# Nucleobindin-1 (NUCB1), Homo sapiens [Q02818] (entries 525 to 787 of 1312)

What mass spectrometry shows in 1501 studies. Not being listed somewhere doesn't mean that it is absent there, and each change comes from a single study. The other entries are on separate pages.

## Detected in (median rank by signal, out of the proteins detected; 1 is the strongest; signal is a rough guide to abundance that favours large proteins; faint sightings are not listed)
- blastocyst | #1500 of 5800 (1 study)
- CD8+ T cells | #910 of 2100 (2 studies, 400 to 1400)
- differentiated SH-SY5Y cells | #720 of 1300 (1 study)
- lymph node | #890 of 2000 (1 study)
- gastric tumor tissue | #770 of 1500 (1 study)
- JJN-3 cells | #1800 of 8400 (1 study)
- H1975 cells | #1100 of 3000 (1 study)
- C-28/I2 cells | #1200 of 3800 (1 study)
- CD34+ bone marrow cells | #1300 of 4100 (1 study)
- CD3+ T cells | #1100 of 3100 (1 study)
- PL45 cells | #1000 of 2500 (1 study)
- LPS141 cells | #1700 of 6600 (1 study)
- AGS cells | #1500 of 5300 (3 studies, 1300 to 1800)
- T47D cells | #1200 of 3800 (7 studies, 730 to 1900)
- HT-29 cells | #1700 of 7100 (6 studies, 1200 to 2000)
- bone marrow leukemic blasts | #950 of 2200 (1 study)
- subcutaneous adipose tissue | #1100 of 3100 (4 studies, 710 to 2200)
- OCI-Ly1 cells | #1800 of 7900 (1 study)
- 293T cells | #1500 of 5400 (2 studies, 1100 to 1900)
- LS174T cells | #1200 of 3500 (1 study)
- UM-UC-3 cells | #1300 of 4100 (2 studies, 1100 to 1500)
- interventricular septum | #1500 of 5400 (1 study)
- substantia nigra | #1500 of 5000 (2 studies, 1200 to 1700)
- premotor cortex | #1300 of 3700 (1 study)
- H1299 cells | #1800 of 7300 (3 studies, 1100 to 2300)
- CaOV3 cells | #1500 of 5000 (1 study)
- platelets | #1200 of 3100 (7 studies, 310 to 2200)
- right ventricle myocardium | #1100 of 2600 (1 study)
- H292 cells | #850 of 1700 (1 study)
- Mono-Mac-6 cells | #1600 of 6000 (1 study)
- MEG-01 cells | #1800 of 7300 (2 studies, 1600 to 1900)
- stem cell-derived cardiomyocyte aggregates | #1300 of 4000 (1 study)
- MelJuSo cells | #1500 of 5000 (2 studies, 1400 to 1600)
- patient-derived glioblastoma cells | #1300 of 4100 (1 study)
- Ishikawa cells | #1500 of 5400 (2 studies, 950 to 2100)
- Ramos cells | #1600 of 5500 (4 studies, 1300 to 1700)
- 786-O cells | #980 of 2200 (1 study)
- white matter | #1800 of 6900 (1 study)
- pancreatic cancer cells | #1700 of 6300 (3 studies, 1000 to 2400)
- OE19 cells | #1200 of 3200 (1 study)
- thrombus | #890 of 1800 (2 studies, 540 to 1200)
- RPE1 cells | #1300 of 3800 (4 studies, 740 to 2600)
- RCC4 cells | #1700 of 6300 (1 study)
- CFPAC-1 cells | #1000 of 2200 (2 studies, 820 to 1200)
- jejunal mucosa | #1700 of 6400 (1 study)
- epidermis of skin equivalent | #1300 of 3700 (1 study)
- medulloblastoma tumor | #2000 of 8300 (1 study)
- high-grade glioma | #1300 of 3500 (2 studies, 1100 to 1500)
- U2OS cells | #1800 of 6600 (13 studies, middle half 1600 to 2000)
- esophageal epithelium | #1100 of 2500 (1 study)
- ovarian clear cell carcinoma cells | #1700 of 6100 (1 study)
- SaOS-2 cells | #1800 of 7000 (1 study)
- MDA-MB-468 cells | #1600 of 5600 (5 studies, 980 to 2500)
- tonsil | #1300 of 3600 (2 studies, 870 to 1700)
- 143B cells | #1500 of 4500 (1 study)
- skeletal muscle myotubes | #1300 of 3400 (2 studies, 1100 to 1500)
- regulatory T cells | #1200 of 3100 (1 study)
- A431/CCKBR cells | #1300 of 3500 (1 study)
- neural stem cell spheroids | #1100 of 2600 (1 study)
- ERα-CALUX cells | #1500 of 4700 (1 study)
- urinary bladder | #1500 of 4600 (1 study)
- macrophages | #1300 of 3600 (2 studies, 600 to 2100)
- SNU-387 cells | #1800 of 6300 (2 studies, 1100 to 2400)
- skin | #1100 of 2400 (12 studies, middle half 610 to 1200)
- skin tumor | #1800 of 6500 (1 study)
- SCC61 cells | #1300 of 3300 (1 study)
- small airway | #1100 of 2600 (1 study)
- cerebral cortex | #1700 of 5500 (4 studies, 1500 to 1800)
- B cells | #1500 of 4400 (2 studies, 1400 to 1600)
- prostate cancer organoids | #1900 of 7100 (1 study)
- MIA PaCa-2 cells | #1700 of 5600 (10 studies, middle half 1300 to 2200)
- PC-3 cells | #1800 of 6400 (9 studies, middle half 1200 to 1900)
- HFFF-TERT fibroblasts (Homo sapiens with human cytomegalovirus) | #1700 of 5800 (1 study)
- cytotrophoblast progenitor cells | #1200 of 2900 (1 study)
- lung microvascular endothelial cells | #1500 of 4600 (1 study)
- NCI-H929 cells | #2100 of 8500 (1 study)
- A375 cells | #1700 of 5800 (11 studies, middle half 1400 to 2100)
- A431 cells | #2000 of 7900 (3 studies, 1100 to 3200)
- hippocampus | #1500 of 4100 (4 studies, 1100 to 1700)
- blood neutrophils | #1300 of 3500 (10 studies, middle half 1200 to 1400)
- cultured breast cell line | #1900 of 6900 (1 study)
- Huh7 xenograft tumor (Homo sapiens with Mus musculus) | #1500 of 4400 (1 study)
- 293T cells (Homo sapiens with Severe acute respiratory syndrome coronavirus 2) | #2000 of 7600 (1 study)
- pancreatic ductal adenocarcinoma cells | #870 of 1400 (1 study)
- SW48 cells | #1300 of 3400 (1 study)
- skull | #1500 of 4200 (2 studies, 1400 to 1600)
- HEK293 cells | #1900 of 6700 (38 studies, middle half 1400 to 2600)
- HD-MB03 cells | #1500 of 4300 (2 studies, 1100 to 2000)
- monocytes | #1300 of 2900 (4 studies, 600 to 1700)
- embryo | #800 of 1200 (1 study)
- WM-266-4 cells | #1200 of 2500 (1 study)
- SW480 cells | #1900 of 6900 (7 studies, 680 to 3900)
- VM-Cub-1 cells | #1100 of 2400 (1 study)
- iPSC-derived dopaminergic neurons | #2200 of 8800 (1 study)
- OVSAHO cells | #1600 of 5000 (1 study)
- SET-2 cells | #1800 of 5900 (1 study)
- MM6 cells | #1800 of 5900 (1 study)
- LUHMES cells | #1600 of 4700 (2 studies, 1500 to 1800)
- brain | #1600 of 4500 (4 studies, 970 to 2000)
- VL-17A cells | #1900 of 6100 (1 study)
- A1847 cells | #1600 of 4400 (1 study)
- SK-BR-3 cells | #1800 of 5700 (2 studies, 1400 to 2200)
- low-density neutrophils | #1400 of 3200 (1 study)
- skeletal muscle fibers | #1000 of 1800 (3 studies, 560 to 1600)
- NBL-S cells | #1500 of 3900 (1 study)
- SUIT-2 cells | #1200 of 2500 (1 study)
- placental villi | #1400 of 3200 (1 study)
- ascending colon | #1100 of 2300 (1 study)
- Caki-2 cells | #1400 of 3300 (1 study)
- MM.1S cells | #1800 of 5600 (8 studies, middle half 1400 to 2500)
- bone marrow stromal stem cells | #1500 of 3700 (1 study)
- exocrine pancreas | #1800 of 5800 (2 studies, 1600 to 2000)
- pancreas | #1600 of 4400 (4 studies, 710 to 1600)
- terminal ileum | #940 of 1500 (1 study)
- placental villi (Homo sapiens with Zika virus) | #1400 of 3200 (1 study)
- HFF cells infected with parasites (Toxoplasma gondii with Homo sapiens) | #1500 of 4000 (1 study)
- meninges | #1300 of 2800 (2 studies, 1200 to 1400)
- HMy2.C1R cells | #2200 of 7700 (1 study)
- LNCaP cells | #1900 of 6000 (7 studies, 1000 to 3400)
- Hs 578T cells | #1800 of 5600 (2 studies, 480 to 3200)
- ChiPS4 cells | #1500 of 3900 (1 study)
- NLF cells | #1500 of 3600 (1 study)
- pancreatic stellate cells | #1300 of 2800 (2 studies, 800 to 1800)
- type 1 skeletal muscle fibers | #1100 of 1900 (1 study)
- adipocytes | #1500 of 3700 (2 studies, 770 to 2200)
- H4 neuroglioma cells | #1500 of 3500 (1 study)
- left ventricle | #1800 of 5000 (5 studies, 1000 to 2000)
- A375R cells | #1900 of 5600 (1 study)
- MDA-MB-231-LM2 cells | #1900 of 5600 (1 study)
- conventional CD4+ T cells | #1400 of 3000 (1 study)
- BT12 cells | #1200 of 2400 (1 study)
- SW1710 cells | #1300 of 2500 (1 study)
- SK-N-BE(2)-C cells | #1700 of 4700 (1 study)
- Flp-In T-REx 293 cells | #2300 of 8300 (1 study)
- vertebra | #1900 of 5700 (1 study)
- peripheral blood leukocytes | #1600 of 4100 (1 study)
- HAP1 cells | #2100 of 7100 (9 studies, middle half 1800 to 2600)
- SK-MEL-239 cells | #1700 of 4700 (1 study)
- NT2-D1 cells | #1800 of 4800 (1 study)
- RT-112 cells | #1300 of 2600 (2 studies, 1100 to 1500)
- leukemic stem/progenitor cells | #2300 of 7800 (1 study)
- Kasumi-1 cells | #1800 of 5000 (2 studies)
- IMR-90 cells | #2200 of 7500 (1 study)
- germinal vesicle oocytes | #2000 of 6000 (1 study)
- H9 embryonic stem cells | #1700 of 4600 (1 study)
- T24 cells | #1400 of 3000 (3 studies, 1000 to 1600)
- blood | #1500 of 3400 (1 study)
- frontal cortex | #1600 of 3900 (4 studies, 640 to 2800)
- Flp-In 293 cells | #2300 of 7700 (1 study)
- HCT-15 cells | #2000 of 5900 (2 studies, 380 to 3600)
- UMRC-2 cells | #1300 of 2400 (1 study)
- heart | #1400 of 2800 (5 studies, 560 to 2400)
- OPM-2 cells | #2400 of 8100 (1 study)
- cardiac microtissue | #1500 of 3300 (1 study)
- mural thrombus | #1100 of 1700 (1 study)
- intermediate monocytes | #1700 of 4100 (1 study)
- Huh-7 Lunet cells | #1400 of 2700 (1 study)
- iPSC-derived cardiomyocyte differentiation culture | #1700 of 4400 (1 study)
- trigeminal ganglion | #1300 of 2300 (1 study)
- thyroid | #1200 of 1900 (3 studies, 920 to 1200)
- gastric tumor stroma | #1000 of 1500 (1 study)
- jejunal enteroids | #2200 of 6700 (1 study)
- JeKo-1 cells | #2000 of 5500 (1 study)
- neuroblastoma cells | #1400 of 2700 (2 studies, 790 to 2000)
- HCC1937 cells | #1700 of 4100 (1 study)
- OCI-AML3 cells | #1900 of 5200 (2 studies, 1900 to 2000)
- amnion | #1200 of 2100 (1 study)
- PeTa cells | #1600 of 3700 (1 study)
- type 2 skeletal muscle fibers | #1200 of 1900 (1 study)
- myocardium | #1400 of 2800 (1 study)
- Patu-T cells | #1400 of 2800 (1 study)
- right atrial appendage | #1700 of 3900 (1 study)
- WPMY-1 cells | #1500 of 3100 (1 study)
- memory T cells | #2000 of 5500 (1 study)
- H460 cells | #1900 of 4800 (2 studies, 520 to 3300)
- PANC-1 and stellate cell co-culture | #1300 of 2000 (1 study)
- NCI-H838 cells | #1600 of 3100 (1 study)
- K562 cells | #2200 of 6200 (17 studies, middle half 1900 to 2900)
- sperm | #1900 of 4500 (6 studies, 1100 to 3400)
- THP-1 cells (Homo sapiens with Semliki Forest virus) | #2000 of 4900 (1 study)
- HEL92.1.7 cells | #2100 of 5800 (1 study)
- H1792 cells | #1500 of 2900 (1 study)
- skull bone marrow | #1900 of 4300 (1 study)
- HEK293T cells | #2200 of 5700 (34 studies, middle half 1600 to 2700)
- IGROV1 cells | #2100 of 5200 (1 study)
- Expi293F cells | #1700 of 3400 (1 study)
- KG-1 cells | #2200 of 6000 (1 study)
- ACHN cells | #1700 of 3400 (1 study)
- LM2 cells | #2500 of 7400 (1 study)
- HEL cells | #2100 of 5500 (1 study)
- SW1463 cells | #2700 of 8600 (1 study)
- A2780 cells | #2300 of 6100 (4 studies, 260 to 2700)
- medulla oblongata | #1600 of 2900 (1 study)
- skeletal muscle | #1600 of 3200 (5 studies, 1300 to 2800)
- glioma stem cells | #2700 of 8500 (2 studies, 770 to 4600)
- anterior lens capsule | #2200 of 5500 (1 study)
- BT40 cells | #2000 of 4600 (1 study)
- femoral artery | #1800 of 3600 (1 study)
- A673 cells | #2300 of 5900 (2 studies, 2200 to 2400)
- heart left ventricle | #1900 of 4300 (4 studies, 1100 to 2300)
- H1688 cells | #1400 of 2200 (1 study)
- Hs 766T cells | #1500 of 2400 (2 studies, 1400 to 1600)
- KM12 cells | #2200 of 5500 (2 studies, 1900 to 2500)
- 2102Ep cells | #1700 of 3200 (1 study)
- iPSC-derived cardioids | #2000 of 4600 (1 study)
- THP-1 cells | #2000 of 4400 (15 studies, middle half 1000 to 2400)
- WaGa cells (Homo sapiens with Merkel cell polyomavirus) | #2000 of 4200 (1 study)
- SEM cells | #2700 of 8100 (1 study)
- A-498 cells | #2200 of 5300 (2 studies, 2100 to 2400)
- C1R cells | #1400 of 2200 (1 study)
- vertebra bone marrow | #2300 of 5400 (1 study)
- sensorimotor cortex | #1700 of 3200 (1 study)
- MKN45 cells | #1500 of 2400 (1 study)
- UT-7 cells | #2400 of 5900 (1 study)
- Caki-1 cells | #1800 of 3400 (1 study)
- olfactory mucosa | #1800 of 3300 (1 study)
- tumor interstitial fluid | #1500 of 2200 (1 study)
- pelvis bone marrow | #2300 of 5500 (1 study)
- teratoma | #1800 of 3400 (1 study)
- SU-DIPGXIII cells | #1600 of 2600 (1 study)
- middle temporal gyrus | #1800 of 3200 (1 study)
- DU145 cells | #2500 of 6200 (2 studies, 2000 to 2900)
- NB4 cells | #2200 of 4900 (2 studies, 940 to 3400)
- pelvis | #2300 of 5400 (1 study)
- DLD-1 cells | #2000 of 4200 (6 studies, 1300 to 2700)
- acute myeloid leukemia cells | #2100 of 4300 (1 study)
- MCF7-TR cells | #1800 of 3100 (1 study)
- podocytes | #1600 of 2400 (1 study)
- OVCAR-8 cells | #2600 of 6300 (2 studies, 2200 to 2900)
- NIH:OVCAR-3 cells | #2300 of 4900 (1 study)
- SCaBER cells | #2400 of 5400 (1 study)
- AML cells | #2500 of 6000 (3 studies, 1600 to 3300)
- KG-1a cells | #2500 of 6000 (1 study)
- cultured adipocytes | #2500 of 6000 (1 study)
- cerebellum | #2000 of 3700 (5 studies, 1400 to 2700)
- OV81.2 cells | #2800 of 7200 (1 study)
- cardiac fibroblasts | #2100 of 3900 (1 study)
- chronic lymphocytic leukemia cells | #2000 of 3800 (3 studies, 910 to 2100)
- HepAD38 cells | #2200 of 4400 (1 study)
- TIG-3 cells | #2700 of 6700 (1 study)
- AML blasts | #2500 of 5800 (2 studies, 1300 to 3800)
- mammary epithelial and breast cancer cell lines | #2200 of 4300 (1 study)
- Jurkat cells | #2900 of 7500 (3 studies, 2100 to 6100)
- CD8+ CAR-T cells | #2700 of 6400 (1 study)
- 3D bone model | #2000 of 3300 (1 study)
- JSQ-3 cells | #1900 of 3300 (1 study)
- EGI-1 cells | #2600 of 5800 (1 study)
- LN-229 cells | #1900 of 2900 (1 study)
- monocytes (Homo sapiens with Zika virus) | #1900 of 2800 (1 study)
- ECRF24 cells | #2000 of 3300 (1 study)
- brainstem | #2200 of 4000 (1 study)
- EA.hy926 cells | #3100 of 7900 (2 studies, 3100 to 3200)
- CHLA-266 cells | #1900 of 2700 (1 study)
- PLB-985 cells | #2800 of 5900 (1 study)
- HEK293 Flp-In cells | #3300 of 8400 (1 study)
- 2-cell embryo | #2800 of 6100 (1 study)
- temporal cortex | #2700 of 5300 (1 study)
- H226 cells | #2100 of 3100 (1 study)
- U937 cells | #2700 of 5400 (6 studies, 1300 to 3800)
- SQ20B cells | #2100 of 3200 (1 study)
- MV4-11 cells | #3000 of 6300 (6 studies, 2300 to 4000)
- MOLM-13 cells | #3300 of 7600 (2 studies, 2000 to 4500)
- mobilized peripheral blood CD34+ cells | #3400 of 8300 (1 study)